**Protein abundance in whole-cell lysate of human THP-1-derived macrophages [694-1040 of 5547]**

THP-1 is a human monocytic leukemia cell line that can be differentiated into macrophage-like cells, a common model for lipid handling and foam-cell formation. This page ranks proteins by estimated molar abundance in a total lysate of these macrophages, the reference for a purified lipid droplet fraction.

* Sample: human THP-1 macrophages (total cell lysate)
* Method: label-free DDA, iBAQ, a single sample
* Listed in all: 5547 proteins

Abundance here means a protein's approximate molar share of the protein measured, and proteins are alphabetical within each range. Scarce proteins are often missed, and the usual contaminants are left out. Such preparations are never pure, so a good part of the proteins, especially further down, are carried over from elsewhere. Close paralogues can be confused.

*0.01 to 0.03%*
Gene,Protein
ABI1,Abl interactor 1
ACAA2,"3-ketoacyl-CoA thiolase, mitochondrial"
ACADVL,"Very long-chain specific acyl-CoA dehydrogenase, mitochondrial"
ACAT2,"Acetyl-CoA acetyltransferase, cytosolic"
ACO2,"Aconitate hydratase, mitochondrial"
ACP1,Low molecular weight phosphotyrosine protein phosphatase
ACTBL2,Beta-actin-like protein 2
ACTR1A,Alpha-centractin
AHNAK,Neuroblast differentiation-associated protein AHNAK
AIFM1,"Apoptosis-inducing factor 1, mitochondrial"
AIMP2,Aminoacyl tRNA synthase complex-interacting multifunctional protein 2
AK1,Adenylate kinase isoenzyme 1
ANP32E,Acidic leucine-rich nuclear phosphoprotein 32 family member E
ANXA7,Annexin A7
AP2A2,AP-2 complex subunit alpha-2
AP2M1,AP-2 complex subunit mu
AP2S1,AP-2 complex subunit sigma
APMAP,Adipocyte plasma membrane-associated protein
ARF6,ADP-ribosylation factor 6
ARHGAP1,Rho GTPase-activating protein 1
ARHGEF2,Rho guanine nucleotide exchange factor 2
ARL1,ADP-ribosylation factor-like protein 1
ARPC5L,Actin-related protein 2/3 complex subunit 5-like protein
ASAH1,Acid ceramidase
ATP1B3,Sodium/potassium-transporting ATPase subunit beta-3
ATP5MJ,"ATP synthase F(0) complex subunit j, mitochondrial"
ATP6V1E1,V-type proton ATPase subunit E 1
ATP6V1F,V-type proton ATPase subunit F
BAX,Apoptosis regulator BAX
BTF3L4,Transcription factor BTF3 homolog 4
BZW1,eIF5-mimic protein 2
CAMK1,Calcium/calmodulin-dependent protein kinase type 1
CAMK2D,Calcium/calmodulin-dependent protein kinase type II subunit delta
CAND1,Cullin-associated NEDD8-dissociated protein 1
CAPN1,Calpain-1 catalytic subunit
CAPNS1,Calpain small subunit 1
CAPRIN1,Caprin-1
CAPZA2,F-actin-capping protein subunit alpha-2
CBR1,Carbonyl reductase [NADPH] 1
CBX5,Chromobox protein homolog 5
CD44,CD44 antigen
CD53,Leukocyte surface antigen CD53
CDK1,Cyclin-dependent kinase 1
CHCHD2/CHCHD2P9,Coiled-coil-helix-coiled-coil-helix domain-containing protein 2
CHCHD3,MICOS complex subunit MIC19
CHMP4B,Charged multivesicular body protein 4b
CLTB,Clathrin light chain B
CNN2,Calponin-2
CNPY2,Protein canopy homolog 2
COA3,"Cytochrome c oxidase assembly factor 3 homolog, mitochondrial"
COPE,Coatomer subunit epsilon
COX6C,Cytochrome c oxidase subunit 6C
COX7A2,"Cytochrome c oxidase subunit 7A2, mitochondrial"
CPNE1,Copine-1
CPSF6,Cleavage and polyadenylation specificity factor subunit 6
CPT2,"Carnitine O-palmitoyltransferase 2, mitochondrial"
CSK,Tyrosine-protein kinase CSK
CTSS,Cathepsin S
CTSZ,Cathepsin Z
CYB5B,Cytochrome b5 type B
CYBA,Cytochrome b-245 light chain
CYBB,NADPH oxidase 2
CYFIP1,Cytoplasmic FMR1-interacting protein 1
DCTN2,Dynactin subunit 2
DDB1,DNA damage-binding protein 1
DDX17,Probable ATP-dependent RNA helicase DDX17
DDX21,Nucleolar RNA helicase 2
DDX6,Probable ATP-dependent RNA helicase DDX6
DHX15,ATP-dependent RNA helicase DHX15
DIAPH1,Protein diaphanous homolog 1
DKFZp686J1372,Epididymis luminal protein 189
DLST,"Dihydrolipoyllysine-residue succinyltransferase component of 2-oxoglutarate dehydrogenase complex, mitochondrial"
DNAJB11,DnaJ homolog subfamily B member 11
DNAJC5,DnaJ homolog subfamily C member 5
DNM1L,Dynamin-1-like protein
DNM2,Dynamin-2
DPP3,Dipeptidyl peptidase 3
DYNC1H1,Cytoplasmic dynein 1 heavy chain 1
DYNLRB1/DYNLRB2,Dynein light chain roadblock-type 1
ECI1,"Enoyl-CoA delta isomerase 1, mitochondrial"
EDF1,Endothelial differentiation-related factor 1
EFTUD2,116 kDa U5 small nuclear ribonucleoprotein component
EHD1,EH domain-containing protein 1
EIF2S2,Eukaryotic translation initiation factor 2 subunit 2
EIF3A,Eukaryotic translation initiation factor 3 subunit A
EIF3B,Eukaryotic translation initiation factor 3 subunit B
EIF3E,Eukaryotic translation initiation factor 3 subunit E
EIF3I,Eukaryotic translation initiation factor 3 subunit I
EIF3L,Eukaryotic translation initiation factor 3 subunit L
EIF3M,Eukaryotic translation initiation factor 3 subunit M
EIF4A2,Eukaryotic initiation factor 4A-II
EIF4G1,Eukaryotic translation initiation factor 4 gamma 1
EIF4H,Eukaryotic translation initiation factor 4H
EIF5,Eukaryotic translation initiation factor 5
ENSA,Alpha-endosulfine
ERAP1,Endoplasmic reticulum aminopeptidase 1
ERGIC1,Endoplasmic reticulum-Golgi intermediate compartment protein 1
ERMP1,Endoplasmic reticulum metallopeptidase 1
ESD,S-formylglutathione hydrolase
ETF1,Eukaryotic peptide chain release factor subunit 1
FARSA,Phenylalanine--tRNA ligase alpha subunit
FARSB,Phenylalanine--tRNA ligase beta subunit
FKBP3,Peptidyl-prolyl cis-trans isomerase FKBP3
FUBP1,Far upstream element-binding protein 1
GAA,Lysosomal alpha-glucosidase
GALK1,Galactokinase
GARS1,Glycine--tRNA ligase
GBA1,Lysosomal acid glucosylceramidase
GDI1,Rab GDP dissociation inhibitor alpha
GFUS,GDP-L-fucose synthase
GLIPR2,Golgi-associated plant pathogenesis-related protein 1
GLRX,Glutaredoxin-1
GLRX3,Glutaredoxin-3
GLS,"Glutaminase kidney isoform, mitochondrial"
GM2A,Ganglioside GM2 activator
GMFB,Glia maturation factor beta
GNAI3,Guanine nucleotide-binding protein G(i) subunit alpha-3
GOT2,"Aspartate aminotransferase, mitochondrial"
GPX4,Phospholipid hydroperoxide glutathione peroxidase GPX4
GRB2,Growth factor receptor-bound protein 2
GRHPR,Glyoxylate reductase/hydroxypyruvate reductase
GRPEL1,"GrpE protein homolog 1, mitochondrial"
GSPT1,Eukaryotic peptide chain release factor GTP-binding subunit ERF3A
H1-10,Histone H1.10
HARS1,"Histidine--tRNA ligase, cytoplasmic"
HEBP2,Heme-binding protein 2
HEXA,Beta-hexosaminidase subunit alpha
HK1,Hexokinase-1
HMGN1,Non-histone chromosomal protein HMG-14
HNRNPDL,Heterogeneous nuclear ribonucleoprotein D-like
HNRNPH3,Heterogeneous nuclear ribonucleoprotein H3
HNRNPR,Heterogeneous nuclear ribonucleoprotein R
HNRNPUL2,Heterogeneous nuclear ribonucleoprotein U-like protein 2
HP1BP3,Heterochromatin protein 1-binding protein 3
HSD17B11,Estradiol 17-beta-dehydrogenase 11
HSPA1B/HSPA1A,Heat shock 70 kDa protein 1B
HSPA6/HSPA7,Heat shock 70 kDa protein 6
HSPH1,Heat shock protein 105 kDa
IARS1,"Isoleucine--tRNA ligase, cytoplasmic"
IDH1,Isocitrate dehydrogenase [NADP] cytoplasmic
IDH3A,"Isocitrate dehydrogenase [NAD] subunit alpha, mitochondrial"
IER3IP1,Immediate early response 3-interacting protein 1
IFI16,Gamma-interferon-inducible protein 16
IMMT,MICOS complex subunit MIC60
IMPDH2,Inosine-5'-monophosphate dehydrogenase 2
IPO7,Importin-7
IST1,IST1 homolog
ITGA5,Integrin alpha-5
ITGAM,Integrin alpha-M
ITGB1,Integrin beta-1
KCNAB2,Voltage-gated potassium channel subunit beta-2
LACTB2,Endoribonuclease LACTB2
LAMTOR1,Ragulator complex protein LAMTOR1
LAMTOR3,Ragulator complex protein LAMTOR3
LARS1,"Leucine--tRNA ligase, cytoplasmic"
LBR,Delta(14)-sterol reductase LBR
LLPH,Protein LLP homolog
LMAN1,Protein ERGIC-53
LRPPRC,"Leucine-rich PPR motif-containing protein, mitochondrial"
LRRFIP1,Leucine-rich repeat flightless-interacting protein 1
LSM2,U6 snRNA-associated Sm-like protein LSm2
LSM6,U6 snRNA-associated Sm-like protein LSm6
LSM8,U6 snRNA-associated Sm-like protein LSm8
LUC7L2,Putative RNA-binding protein Luc7-like 2
LYPLA1,Acyl-protein thioesterase 1
LYPLA2,Acyl-protein thioesterase 2
MAGOHB,Protein mago nashi homolog 2
MAN2B1,Lysosomal alpha-mannosidase
MAP1S,Microtubule-associated protein 1S
MARCKS,Myristoylated alanine-rich C-kinase substrate
MAT2B,Methionine adenosyltransferase 2 subunit beta
MBNL1,Muscleblind-like protein 1
MCFD2,Multiple coagulation factor deficiency protein 2
ME1,NADP-dependent malic enzyme
ME2,"NAD-dependent malic enzyme, mitochondrial"
METAP1,Methionine aminopeptidase 1
MGST2,Microsomal glutathione S-transferase 2
MSRA,Mitochondrial peptide methionine sulfoxide reductase
MTDH,Protein LYRIC
MTHFD1,"C-1-tetrahydrofolate synthase, cytoplasmic"
MVP,Major vault protein
MYO1E,Unconventional myosin-Ie
MYO1F,Unconventional myosin-If
NAGK,N-acetyl-D-glucosamine kinase
NAMPT,Nicotinamide phosphoribosyltransferase
NANS,N-acetylneuraminate-9-phosphate synthase
NAPA,Alpha-soluble NSF attachment protein
NAXE,NAD(P)H-hydrate epimerase
NDUFA5,NADH dehydrogenase [ubiquinone] 1 alpha subcomplex subunit 5
NDUFAB1,"Acyl carrier protein, mitochondrial"
NIBAN2,Protein Niban 2
NME3,Nucleoside diphosphate kinase 3
NOP10,H/ACA ribonucleoprotein complex subunit 3
NOP56,Nucleolar protein 56
NOP58,Nucleolar protein 58
NPEPPS,Puromycin-sensitive aminopeptidase
NUBP2,Cytosolic Fe-S cluster assembly factor NUBP2
NUDT4B,Diphosphoinositol polyphosphate phosphohydrolase NUDT4B
P2RX4,P2X purinoceptor 4
PABPN1,Polyadenylate-binding protein 2
PAFAH1B2,Platelet-activating factor acetylhydrolase IB subunit alpha2
PAIP2,Polyadenylate-binding protein-interacting protein 2
PARVG,Gamma-parvin
PBDC1,Protein PBDC1
PCMT1,Protein-L-isoaspartate(D-aspartate) O-methyltransferase
PDCD5,Programmed cell death protein 5
PDHA1,"Pyruvate dehydrogenase E1 component subunit alpha, somatic form, mitochondrial"
PDHB,"Pyruvate dehydrogenase E1 component subunit beta, mitochondrial"
PFDN2,Prefoldin subunit 2
PFDN6,Prefoldin subunit 6
PFKL,"ATP-dependent 6-phosphofructokinase, liver type"
PGRMC1,Membrane-associated progesterone receptor component 1
PI4K2A,Phosphatidylinositol 4-kinase type 2-alpha
PICALM,Phosphatidylinositol-binding clathrin assembly protein
PLD3,5'-3' exonuclease PLD3
PLEKHO2,Pleckstrin homology domain-containing family O member 2
PLPBP,Pyridoxal phosphate homeostasis protein
PNPO,Pyridoxine-5'-phosphate oxidase
POR,NADPH--cytochrome P450 reductase
PPIL1,Peptidyl-prolyl cis-trans isomerase-like 1
PPM1B,Protein phosphatase 1B
PPP1R7,Protein phosphatase 1 regulatory subunit 7
PPP2R2A,Serine/threonine-protein phosphatase 2A 55 kDa regulatory subunit B alpha isoform
PRKAR2A,cAMP-dependent protein kinase type II-alpha regulatory subunit
PRKDC,DNA-dependent protein kinase catalytic subunit
PRPF19,Pre-mRNA-processing factor 19
PSAT1,Phosphoserine aminotransferase
PSMB10,Proteasome subunit beta type-10
PSMB7,Proteasome subunit beta type-7
PSMC1,26S proteasome regulatory subunit 4
PSMC3,26S proteasome regulatory subunit 6A
PSMD1,26S proteasome non-ATPase regulatory subunit 1
PSMD12,26S proteasome non-ATPase regulatory subunit 12
PSMD14,26S proteasome non-ATPase regulatory subunit 14
PSMD2,26S proteasome non-ATPase regulatory subunit 2
PSMD3,26S proteasome non-ATPase regulatory subunit 3
PSMD4,26S proteasome non-ATPase regulatory subunit 4
PSMD6,26S proteasome non-ATPase regulatory subunit 6
PSMD8,26S proteasome non-ATPase regulatory subunit 8
PSME3,Proteasome activator complex subunit 3
PSPH,Phosphoserine phosphatase
PTPN12,Tyrosine-protein phosphatase non-receptor type 12
PTPN6,Tyrosine-protein phosphatase non-receptor type 6
PTPRC,Receptor-type tyrosine-protein phosphatase C
PUF60,Poly(U)-binding-splicing factor PUF60
PURB,Transcriptional regulator protein Pur-beta
PYCR2,Pyrroline-5-carboxylate reductase 2
PYGL,"Glycogen phosphorylase, liver form"
QARS1,Glutamine--tRNA ligase
RAB1B/RAB1C,Ras-related protein Rab-1B
RAB21,Ras-related protein Rab-21
RAB8A,Ras-related protein Rab-8A
RALB,Ras-related protein Ral-B
RAP2B,Ras-related protein Rap-2b
RASA1,Ras GTPase-activating protein 1
RBM14,RNA-binding protein 14
RCN1,Reticulocalbin-1
RECQL,ATP-dependent DNA helicase Q1
REEP5,Receptor expression-enhancing protein 5
RER1,Protein RER1
RHOA,Transforming protein RhoA
RNPEP,Aminopeptidase B
RSL1D1,Ribosomal L1 domain-containing protein 1
RSU1,Ras suppressor protein 1
RTCB,RNA-splicing ligase RtcB homolog
RTN4,Reticulon-4
RUVBL1,RuvB-like 1
RUVBL2,RuvB-like 2
SACM1L,Phosphatidylinositol-3-phosphatase SAC1
SAE1,SUMO-activating enzyme subunit 1
SARNP,SAP domain-containing ribonucleoprotein
SARS1,"Serine--tRNA ligase, cytoplasmic"
SCAMP2,Secretory carrier-associated membrane protein 2
SCAMP3,Secretory carrier-associated membrane protein 3
SCPEP1,Retinoid-inducible serine carboxypeptidase
SEC13,Protein SEC13 homolog
SEC23B,Protein transport protein Sec23B
SERPINB1,Leukocyte elastase inhibitor
SF3B3,Splicing factor 3B subunit 3
SFXN1,Sideroflexin-1
SH3GLB1,Endophilin-B1
SIGMAR1,Sigma non-opioid intracellular receptor 1
SLC25A11,Mitochondrial 2-oxoglutarate/malate carrier protein
SLC25A20,Mitochondrial carnitine/acylcarnitine carrier protein
SLC31A1,High affinity copper uptake protein 1
SLC35A4,SLC35A4 upstream open reading frame protein
SLC3A2,Amino acid transporter heavy chain SLC3A2
SLIRP,"SRA stem-loop-interacting RNA-binding protein, mitochondrial"
SNAP23,Synaptosomal-associated protein 23
SNRPA,U1 small nuclear ribonucleoprotein A
SNRPA1,U2 small nuclear ribonucleoprotein A'
SNRPF,Small nuclear ribonucleoprotein F
SPCS1,Signal peptidase complex subunit 1
SPCS3,Signal peptidase complex subunit 3
SPN,Leukosialin
SRI,Sorcin
SRM,Spermidine synthase
SRPRA,Signal recognition particle receptor subunit alpha
SRPRB,Signal recognition particle receptor subunit beta
SSR1,Translocon-associated protein subunit alpha
STOM,Stomatin
STRAP,Serine-threonine kinase receptor-associated protein
STT3A,Dolichyl-diphosphooligosaccharide--protein glycosyltransferase subunit STT3A
STX12,Syntaxin-12
SUCLG1,"Succinate--CoA ligase [ADP/GDP-forming] subunit alpha, mitochondrial"
SUCLG2,"Succinate--CoA ligase [GDP-forming] subunit beta, mitochondrial"
SURF4,Surfeit locus protein 4
TARDBP,TAR DNA-binding protein 43
TBL2,Transducin beta-like protein 2
TIMM13,Mitochondrial import inner membrane translocase subunit Tim13
TMCO1,Calcium load-activated calcium channel
TMED10,Transmembrane emp24 domain-containing protein 10
TMED5,Transmembrane emp24 domain-containing protein 5
TMED7,Transmembrane emp24 domain-containing protein 7
TMED9,Transmembrane emp24 domain-containing protein 9
TMEM167A,Protein kish-A
TMT1A,Thiol S-methyltransferase TMT1A
TOMM22,Mitochondrial import receptor subunit TOM22 homolog
TOMM40,Mitochondrial import receptor subunit TOM40 homolog
TOMM40L,Mitochondrial import receptor subunit TOM40B
TOMM5,Mitochondrial import receptor subunit TOM5 homolog
TOMM7,Mitochondrial import receptor subunit TOM7 homolog
TOP1,DNA topoisomerase 1
TPP2,Tripeptidyl-peptidase 2
TRA2B,Transformer-2 protein homolog beta
TRAP1,"Heat shock protein 75 kDa, mitochondrial"
TSN,Translin
TUBB8/TUBB8B,Tubulin beta-8 chain
TXNL1,Thioredoxin-like protein 1
U2AF2,Splicing factor U2AF 65 kDa subunit
UBE2M,NEDD8-conjugating enzyme Ubc12
UBL5,Ubiquitin-like protein 5
UBQLN1,Ubiquilin-1
UGP2,UTP--glucose-1-phosphate uridylyltransferase
UPP1,Uridine phosphorylase 1
UROD,Uroporphyrinogen decarboxylase
USO1,General vesicular transport factor p115
VAMP3,Vesicle-associated membrane protein 3
VBP1,Prefoldin subunit 3
VCL,Vinculin
VKORC1,Vitamin K epoxide reductase complex subunit 1
VPS26A,Vacuolar protein sorting-associated protein 26A
VPS35,Vacuolar protein sorting-associated protein 35
VTA1,Vacuolar protein sorting-associated protein VTA1 homolog
XPO1,Exportin-1
YIPF5,Protein YIPF5
YTHDF2,YTH domain-containing family protein 2